**CaLponIn-liKe proteins (CELE_K03E5.2) in Caenorhabditis elegans**

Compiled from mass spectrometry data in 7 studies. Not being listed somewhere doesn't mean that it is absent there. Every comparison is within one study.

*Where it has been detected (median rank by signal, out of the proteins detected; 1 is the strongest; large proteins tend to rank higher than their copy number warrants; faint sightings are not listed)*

  whole organism | rank 710 of 4100 (2 studies, 510 to 900)
  whole body | rank 800 of 4900 (4 studies, 360 to 2900)
  young adult | rank 1500 of 5400 (1 study)

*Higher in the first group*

  day 5 vs day 1 of adulthood, wild type — whole adult C. elegans worms — 1.7-fold (n=4)
  tif-1A RNAi vs control RNAi at adult day 12 — whole adult Caenorhabditis elegans worms fed E. coli HT115 — 1.5-fold (n=5)
  adult day 12 vs adult day 2, both control RNAi — whole adult Caenorhabditis elegans worms fed E. coli HT115 — 1.5-fold (n=5)